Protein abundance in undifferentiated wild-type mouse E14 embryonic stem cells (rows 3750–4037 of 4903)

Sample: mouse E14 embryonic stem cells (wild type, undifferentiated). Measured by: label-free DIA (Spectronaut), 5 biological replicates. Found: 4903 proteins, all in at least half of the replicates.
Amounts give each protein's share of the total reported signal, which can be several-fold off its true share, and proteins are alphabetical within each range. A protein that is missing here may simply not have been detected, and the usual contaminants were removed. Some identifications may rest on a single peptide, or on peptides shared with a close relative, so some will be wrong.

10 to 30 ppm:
  Abcf3 – ATP-binding cassette sub-family F member 3 [Q8K268]
  Abr – Active breakpoint cluster region-related protein [Q5SSL4]
  Acbd6 – Acyl-CoA-binding domain-containing protein 6 [Q9D061]
  Acot8 – Acyl-coenzyme A thioesterase 8 [P58137]
  Acsf2 – Medium-chain acyl-CoA ligase ACSF2, mitochondrial [Q8VCW8]
  Akap8l – A-kinase anchor protein 8-like [Q9R0L7]
  Akr1b8 – Aldose reductase-related protein 2 [P45377]
  Aldh3a2 – Aldehyde dehydrogenase family 3 member A2 [P47740]
  Aldh6a1 – Methylmalonate-semialdehyde/malonate-semialdehyde dehydrogenase [acylating], mitochondrial [Q9EQ20]
  Alg13 – UDP-N-acetylglucosamine transferase subunit ALG13 [Q9D8C3]
  Alkbh5 – RNA demethylase ALKBH5 [Q3TSG4]
  Ankle2 – Ankyrin repeat and LEM domain-containing protein 2 [Q6P1H6]
  Ap3s1 – AP-3 complex subunit sigma-1 [Q9DCR2]
  Apeh – Acylamino-acid-releasing enzyme [Q8R146]
  Arhgap35 – Rho GTPase-activating protein 35 [Q91YM2]
  Atg12 – Ubiquitin-like protein ATG12 [Q9CQY1]
  Atg3 – Ubiquitin-like-conjugating enzyme ATG3 [Q9CPX6]
  Atp6v0a1 – V-type proton ATPase 116 kDa subunit a 1 [Q9Z1G4]
  Aurka – Aurora kinase A [P97477]
  Avl9 – Late secretory pathway protein AVL9 homolog [Q80U56]
  Bag1 – BAG family molecular chaperone regulator 1 [Q60739]
  Banp – Protein BANP [Q8VBU8]
  Baz1a – Bromodomain adjacent to zinc finger domain protein 1A [O88379]
  Bcs1l – Mitochondrial chaperone BCS1 [Q9CZP5]
  Blvra – Biliverdin reductase A [Q9CY64]
  Bora – Protein aurora borealis [Q8BS90]
  Brd9 – Bromodomain-containing protein 9 [Q3UQU0]
  Brms1 – Breast cancer metastasis-suppressor 1 homolog [Q99N20]
  Bud13 – BUD13 homolog [Q8R149]
  Cacul1 – CDK2-associated and cullin domain-containing protein 1 [Q8R0X2]
  Capn2 – Calpain-2 catalytic subunit [O08529]
  Ccdc9 – Coiled-coil domain-containing protein 9 [Q8VC31]
  Ccdc97 – Coiled-coil domain-containing protein 97 [Q9DBT3]
  Ccnt1 – Cyclin-T1 [Q9QWV9]
  Cdc26 – Anaphase-promoting complex subunit CDC26 [Q99JP4]
  Cdk5rap2 – CDK5 regulatory subunit-associated protein 2 [Q8K389]
  Cenpp – Centromere protein P [Q9CZ92]
  Cfap36 – Cilia- and flagella-associated protein 36 [Q8C6E0]
  Cfb – Complement factor B [P04186]
  Chmp6 – Charged multivesicular body protein 6 [P0C0A3]
  Cog1 – Conserved oligomeric Golgi complex subunit 1 [Q9Z160]
  Cog5 – Conserved oligomeric Golgi complex subunit 5 [Q8C0L8]
  Commd4 – COMM domain-containing protein 4 [Q9CQ02]
  Comtd1 – Catechol O-methyltransferase domain-containing protein 1 [Q8BIG7]
  Crot – Peroxisomal carnitine O-octanoyltransferase [Q9DC50]
  Cryzl1 – Quinone oxidoreductase-like protein 1 [Q921W4]
  Csnk1d – Casein kinase I isoform delta [Q9DC28]
  Cxxc1 – CXXC-type zinc finger protein 1 [Q9CWW7]
  Dab2 – Disabled homolog 2 [P98078]
  Dclk1 – Serine/threonine-protein kinase DCLK1 [Q9JLM8]
  Dclk2 – Serine/threonine-protein kinase DCLK2 [Q6PGN3]
  Dctn6 – Dynactin subunit 6 [Q9WUB4]
  Dcun1d1 – DCN1-like protein 1 [Q9QZ73]
  Def6 – Differentially expressed in FDCP 6 [Q8C2K1]
  Dennd10 – DENN domain-containing protein 10 [Q9D8N2]
  Deptor – DEP domain-containing mTOR-interacting protein [Q570Y9]
  Dhx40 – Probable ATP-dependent RNA helicase DHX40 [Q6PE54]
  Dnajc19 – Mitochondrial import inner membrane translocase subunit TIM14 [Q9CQV7]
  Drosha – Ribonuclease 3 [Q5HZJ0]
  Dtd1 – D-aminoacyl-tRNA deacylase 1 [Q9DD18]
  Dusp12 – Dual specificity protein phosphatase 12 [Q9D0T2]
  Echdc2 – Enoyl-CoA hydratase domain-containing protein 2, mitochondrial [Q3TLP5]
  Ell – RNA polymerase II elongation factor ELL [O08856]
  Elmo2 – Engulfment and cell motility protein 2 [Q8BHL5]
  Eml2 – Echinoderm microtubule-associated protein-like 2 [Q7TNG5]
  Epha4 – Ephrin type-A receptor 4 [Q03137]
  Eps8 – Epidermal growth factor receptor kinase substrate 8 [Q08509]
  Ergic2 – Endoplasmic reticulum-Golgi intermediate compartment protein 2 [Q9CR89]
  Esyt2 – Extended synaptotagmin-2 [Q3TZZ7]
  Exoc8 – Exocyst complex component 8 [Q6PGF7]
  F11r – Junctional adhesion molecule A [O88792]
  Fam118a – Protein FAM118A [Q91YN1]
  Flot2 – Flotillin-2 [Q60634]
  Gba1 – Lysosomal acid glucosylceramidase [P17439]
  Gdf3 – Growth/differentiation factor 3 [Q07104]
  Gipc2 – PDZ domain-containing protein GIPC2 [Q9Z2H7]
  Gle1 – mRNA export factor GLE1 [Q8R322]
  Gnpat – Dihydroxyacetone phosphate acyltransferase [P98192]
  Gnpda2 – Glucosamine-6-phosphate deaminase 2 [Q9CRC9]
  Gns – N-acetylglucosamine-6-sulfatase [Q8BFR4]
  Golm2 – Protein GOLM2 [Q6P2L7]
  Gosr2 – Golgi SNAP receptor complex member 2 [O35166]
  Gpc4 – Glypican-4 [P51655]
  Grb7 – Growth factor receptor-bound protein 7 [Q03160]
  Grn – Progranulin [P28798]
  Grpel2 – GrpE protein homolog 2, mitochondrial [O88396]
  Gse1 – Genetic suppressor element 1 [Q3U3C9]
  Gstm5 – Glutathione S-transferase Mu 5 [P48774]
  Gtf2h1 – General transcription factor IIH subunit 1 [Q9DBA9]
  Gtf2h4 – General transcription factor IIH subunit 4 [O70422]
  Gtf2h5 – General transcription factor IIH subunit 5 [Q8K2X8]
  H2bc1 – Histone H2B type 1-A [P70696]
  Haus1 – HAUS augmin-like complex subunit 1 [Q8BHX1]
  Haus8 – HAUS augmin-like complex subunit 8 [Q99L00]
  Hs2st1 – Heparan sulfate 2-O-sulfotransferase 1 [Q8R3H7]
  Hspa12a – Heat shock 70 kDa protein 12A [Q8K0U4]
  Irak3 – Interleukin-1 receptor-associated kinase 3 [Q8K4B2]
  Irf2bp2 – Interferon regulatory factor 2-binding protein 2 [E9Q1P8]
  Irf3 – Interferon regulatory factor 3 [P70671]
  Itga3 – Integrin alpha-3 [Q62470]
  Ivd – Isovaleryl-CoA dehydrogenase, mitochondrial [Q9JHI5]
  Kbtbd11 – Kelch repeat and BTB domain-containing protein 11 [Q8BNW9]
  Kbtbd8 – Kelch repeat and BTB domain-containing protein 8 [Q3UQV5]
  Kcmf1 – E3 ubiquitin-protein ligase KCMF1 [Q80UY2]
  Kdm4c – Lysine-specific demethylase 4C [Q8VCD7]
  Kif3a – Kinesin-like protein KIF3A [P28741]
  Kmt2c – Histone-lysine N-methyltransferase 2C [Q8BRH4]
  Krtcap2 – Dolichyl-diphosphooligosaccharide--protein glycosyltransferase subunit KCP2 [Q5RL79]
  Ldah – Lipid droplet-associated hydrolase [Q8BVA5]
  Ldlr – Low-density lipoprotein receptor [P35951]
  Lias – Lipoyl synthase, mitochondrial [Q99M04]
  Limd2 – LIM domain-containing protein 2 [Q8BGB5]
  Lrch2 – Leucine-rich repeat and calponin homology domain-containing protein 2 [Q3UMG5]
  Lrrc1 – Leucine-rich repeat-containing protein 1 [Q80VQ1]
  Ly75 – Lymphocyte antigen 75 [Q60767]
  Lyrm4 – LYR motif-containing protein 4 [Q8K215]
  Map1lc3a – Microtubule-associated protein 1 light chain 3 alpha [Q91VR7]
  Map3k7 – Mitogen-activated protein kinase kinase kinase 7 [Q62073]
  Mapk1ip1l – MAPK-interacting and spindle-stabilizing protein-like [Q8BH93]
  Mapk8 – Mitogen-activated protein kinase 8 [Q91Y86]
  Mavs – Mitochondrial antiviral-signaling protein [Q8VCF0]
  Mcts2 – Malignant T-cell-amplified sequence 2 [Q9CQ21]
  Med15 – Mediator of RNA polymerase II transcription subunit 15 [Q924H2]
  Mettl5 – rRNA N(6)-adenosine-methyltransferase METTL5 [Q8K1A0]
  Mga – MAX gene-associated protein [A2AWL7]
  Mkln1 – Muskelin [O89050]
  Mnd1 – Meiotic nuclear division protein 1 homolog [Q8K396]
  Morc2a – ATPase MORC2A [Q69ZX6]
  Mpc2 – Mitochondrial pyruvate carrier 2 [Q9D023]
  Mrpl27 – Large ribosomal subunit protein bL27m [Q99N92]
  Mrpl32 – Large ribosomal subunit protein bL32m [Q9DCI9]
  Mrpl33 – Large ribosomal subunit protein bL33m [Q9CQP0]
  Mtg1 – Mitochondrial ribosome-associated GTPase 1 [Q8R2R6]
  Mtpap – Poly(A) RNA polymerase, mitochondrial [Q9D0D3]
  Mtss1 – Protein MTSS 1 [Q8R1S4]
  Naa16 – N-alpha-acetyltransferase 16, NatA auxiliary subunit [Q9DBB4]
  Nbn – Nibrin [Q9R207]
  Ncor1 – Nuclear receptor corepressor 1 [Q60974]
  Ndufaf4 – NADH dehydrogenase [ubiquinone] 1 alpha subcomplex assembly factor 4 [Q9D1H6]
  Ndufaf7 – Protein arginine methyltransferase NDUFAF7, mitochondrial [Q9CWG8]
  Nenf – Neudesin [Q9CQ45]
  Nid2 – Nidogen-2 [O88322]
  Nipsnap3b – Protein NipSnap homolog 3B [Q9CQE1]
  Nme3 – Nucleoside diphosphate kinase 3 [Q9WV85]
  Npc1 – NPC intracellular cholesterol transporter 1 [O35604]
  Npepl1 – Probable aminopeptidase NPEPL1 [Q6NSR8]
  Nrbp1 – Nuclear receptor-binding protein [Q99J45]
  Ntpcr – Cancer-related nucleoside-triphosphatase homolog [Q9CQA9]
  Nudt10/Nudt11/Nudt4 – Diphosphoinositol polyphosphate phosphohydrolase 3-alpha [P0C027]
  Nxn – Nucleoredoxin [P97346]
  Odf2 – Outer dense fiber protein 2 [A3KGV1]
  Olr1 – Oxidized low-density lipoprotein receptor 1 [Q9EQ09]
  Otx2 – Homeobox protein OTX2 [P80206]
  Oxnad1 – Oxidoreductase NAD-binding domain-containing protein 1 [Q8VE38]
  Pan2 – PAN2-PAN3 deadenylation complex catalytic subunit Pan2 [Q8BGF7]
  Pard6b – Partitioning defective 6 homolog beta [Q9JK83]
  Parn – Poly(A)-specific ribonuclease PARN [Q8VDG3]
  Pask – PAS domain-containing serine/threonine-protein kinase [Q8CEE6]
  Patl1 – Protein PAT1 homolog 1 [Q3TC46]
  Pcbp4 – Poly(rC)-binding protein 4 [P57724]
  Pccb – Propionyl-CoA carboxylase beta chain, mitochondrial [Q99MN9]
  Pcgf6 – Polycomb group RING finger protein 6 [Q99NA9]
  Pcyt2 – Ethanolamine-phosphate cytidylyltransferase [Q922E4]
  Pdcl – Phosducin-like protein [Q9DBX2]
  Pdk2 – [Pyruvate dehydrogenase (acetyl-transferring)] kinase isozyme 2, mitochondrial [Q9JK42]
  Pea15 – Astrocytic phosphoprotein PEA-15 [Q62048]
  Pex19 – Peroxisomal biogenesis factor 19 [Q8VCI5]
  Pgm2 – Phosphopentomutase [Q7TSV4]
  Phaf1 – Phagosome assembly factor 1 [Q922R1]
  Phip – PH-interacting protein [Q8VDD9]
  Pias4 – E3 SUMO-protein ligase PIAS4 [Q9JM05]
  Pitpnc1 – Cytoplasmic phosphatidylinositol transfer protein 1 [Q8K4R4]
  Plekhf2 – Pleckstrin homology domain-containing family F member 2 [Q91WB4]
  Plin2 – Perilipin-2 [P43883]
  Plod2 – Procollagen-lysine,2-oxoglutarate 5-dioxygenase 2 [Q9R0B9]
  Pls3 – Plastin-3 [Q99K51]
  Polb – DNA polymerase beta [Q8K409]
  Pole2 – DNA polymerase epsilon subunit 2 [O54956]
  Pole4 – DNA polymerase epsilon subunit 4 [Q9CQ36]
  Polr3b – DNA-directed RNA polymerase III subunit RPC2 [P59470]
  Polr3c – DNA-directed RNA polymerase III subunit RPC3 [Q9D483]
  Polr3g – DNA-directed RNA polymerase III subunit RPC7 [Q6NXY9]
  Pop5 – Ribonuclease P/MRP protein subunit POP5 [Q9DB28]
  Ppil3 – Peptidyl-prolyl cis-trans isomerase-like 3 [Q9D6L8]
  Ppm1f – Protein phosphatase 1F [Q8CGA0]
  Ppt2 – Lysosomal thioesterase PPT2 [O35448]
  Prcp – Lysosomal Pro-X carboxypeptidase [Q7TMR0]
  Prepl – Prolyl endopeptidase-like [Q8C167]
  Prkab1 – 5'-AMP-activated protein kinase subunit beta-1 [Q9R078]
  Prkacb – cAMP-dependent protein kinase catalytic subunit beta [P68181]
  Prkcd – Protein kinase C delta type [P28867]
  Prpf18 – Pre-mRNA-splicing factor 18 [Q8BM39]
  Prrc1 – Protein PRRC1 [Q3UPH1]
  Prxl2a – Peroxiredoxin-like 2A [Q9CYH2]
  Psmb10 – Proteasome subunit beta type-10 [O35955]
  Psmg4 – Proteasome assembly chaperone 4 [P0C7N9]
  Ptdss2 – Phosphatidylserine synthase 2 [Q9Z1X2]
  Ptgr2 – Prostaglandin reductase 2 [Q8VDQ1]
  Ptprk – Receptor-type tyrosine-protein phosphatase kappa [P35822]
  Q5EBG8 – Uncharacterized protein C1orf50 homolog
  Q6PIU9 – Uncharacterized protein FLJ45252 homolog
  Q8VCE4 – Uncharacterized protein C9orf40 homolog
  Q9CWU4 – UPF0690 protein C1orf52 homolog
  Rab5b – Ras-related protein Rab-5B [P61021]
  Rbm45 – RNA-binding protein 45 [Q8BHN5]
  Rbmx2 – RNA-binding motif protein, X-linked 2 [Q8R0F5]
  Rbp1 – Retinol-binding protein 1 [Q00915]
  Reps1 – RalBP1-associated Eps domain-containing protein 1 [O54916]
  Retreg3 – Reticulophagy regulator 3 [Q9CQV4]
  Ripk3 – Receptor-interacting serine/threonine-protein kinase 3 [Q9QZL0]
  Rmnd5a – E3 ubiquitin-protein ligase RMND5A [Q80YQ8]
  Rnf25 – E3 ubiquitin-protein ligase RNF25 [Q9QZR0]
  Rngtt – mRNA-capping enzyme [O55236]
  Rxrb – Retinoic acid receptor RXR-beta [P28704]
  Saal1 – Protein SAAL1 [Q9D2C2]
  Sap30 – Histone deacetylase complex subunit SAP30 [O88574]
  Sar1b – Small COPII coat GTPase SAR1B [Q9CQC9]
  Scyl1 – N-terminal kinase-like protein [Q9EQC5]
  Sdcbp – Syntenin-1 [O08992]
  Sdf2 – Stromal cell-derived factor 2 [Q9DCT5]
  Sdhaf2 – Succinate dehydrogenase assembly factor 2, mitochondrial [Q8C6I2]
  Sema4b – Semaphorin-4B [Q62179]
  Senp1 – Sentrin-specific protease 1 [P59110]
  Setd2 – Histone-lysine N-methyltransferase SETD2 [E9Q5F9]
  Setd6 – N-lysine methyltransferase SETD6 [Q9CWY3]
  Sh3gl2 – Endophilin-A1 [Q62420]
  Sh3glb2 – Endophilin-B2 [Q8R3V5]
  Shc1 – SHC-transforming protein 1 [P98083]
  Slk – STE20-like serine/threonine-protein kinase [O54988]
  Slu7 – Pre-mRNA-splicing factor SLU7 [Q8BHJ9]
  Smarcd2 – SWI/SNF-related matrix-associated actin-dependent regulator of chromatin subfamily D member 2 [Q99JR8]
  Smc6 – Structural maintenance of chromosomes protein 6 [Q924W5]
  Smim12 – Small integral membrane protein 12 [Q78RX3]
  Smpd2 – Sphingomyelin phosphodiesterase 2 [O70572]
  Smyd3 – Histone-lysine N-methyltransferase SMYD3 [Q9CWR2]
  Spast – Spastin [Q9QYY8]
  Spint1 – Kunitz-type protease inhibitor 1 [Q9R097]
  Stat1 – Signal transducer and activator of transcription 1 [P42225]
  Steep1 – STING ER exit protein [Q8VDP2]
  Stk38 – Serine/threonine-protein kinase 38 [Q91VJ4]
  Strn – Striatin [O55106]
  Strn4 – Striatin-4 [P58404]
  Stx3 – Syntaxin-3 [Q64704]
  Stx7 – Syntaxin-7 [O70439]
  Sufu – Suppressor of fused homolog [Q9Z0P7]
  Sun1 – SUN domain-containing protein 1 [Q9D666]
  Syk – Tyrosine-protein kinase SYK [P48025]
  Sypl1 – Synaptophysin-like protein 1 [O09117]
  Taf5 – Transcription initiation factor TFIID subunit 5 [Q8C092]
  Tbc1d10a – TBC1 domain family member 10A [P58802]
  Tbp – TATA-box-binding protein [P29037]
  Telo2 – Telomere length regulation protein TEL2 homolog [Q9DC40]
  Terf2 – Telomeric repeat-binding factor 2 [O35144]
  Tgm2 – Protein-glutamine gamma-glutamyltransferase 2 [P21981]
  Tgs1 – Trimethylguanosine synthase [Q923W1]
  Thoc5 – THO complex subunit 5 homolog [Q8BKT7]
  Timm10b – Mitochondrial import inner membrane translocase subunit Tim10 B [Q9WV96]
  Tmem259 – Membralin [Q8CIV2]
  Tmem43 – Transmembrane protein 43 [Q9DBS1]
  Tmtc3 – Protein O-mannosyl-transferase TMTC3 [Q8BRH0]
  Tor1b – Torsin-1B [Q9ER41]
  Tor3a – Torsin-3A [Q9ER38]
  Tp53bp1 – TP53-binding protein 1 [P70399]
  Tpd52l1 – Tumor protein D53 [O54818]
  Tpgs1 – Tubulin polyglutamylase complex subunit 1 [Q99MS8]
  Trappc13 – Trafficking protein particle complex subunit 13 [Q3TIR1]
  Trim27 – Zinc finger protein RFP [Q62158]
  Trim35 – E3 ubiquitin-protein ligase TRIM35 [Q8C006]
  Trip10 – Cdc42-interacting protein 4 [Q8CJ53]
  Tyw1 – S-adenosyl-L-methionine-dependent tRNA 4-demethylwyosine synthase TYW1 [Q8BJM7]
  Uqcc2 – Ubiquinol-cytochrome c reductase complex assembly factor 2 [Q9CQY6]
  Uqcc5 – Ubiquinol-cytochrome c reductase complex assembly factor 5 [Q8C1Q6]
  Usp36 – Ubiquitin carboxyl-terminal hydrolase 36 [B1AQJ2]
  Virma – Protein virilizer homolog [A2AIV2]
  Vps50 – Syndetin [Q8CI71]
  Vps51 – Vacuolar protein sorting-associated protein 51 homolog [Q3UVL4]
  Wasf1 – Actin-binding protein WASF1 [Q8R5H6]
  Wdr11 – WD repeat-containing protein 11 [Q8K1X1]
  Wdr37 – WD repeat-containing protein 37 [Q8CBE3]
  Wdr7 – WD repeat-containing protein 7 [Q920I9]
  Wrap53 – Telomerase Cajal body protein 1 [Q8VC51]
  Xpo6 – Exportin-6 [Q924Z6]
  Ylpm1 – YLP motif-containing protein 1 [Q9R0I7]
  Ypel5 – Protein yippee-like 5 [P62700]
  Zc3h4 – Zinc finger CCCH domain-containing protein 4 [Q6ZPZ3]
  Zmiz2 – Zinc finger MIZ domain-containing protein 2 [Q8CIE2]
  Znf423 – Zinc finger protein 423 [Q80TS5]
  Znf598 – E3 ubiquitin-protein ligase ZNF598 [Q80YR4]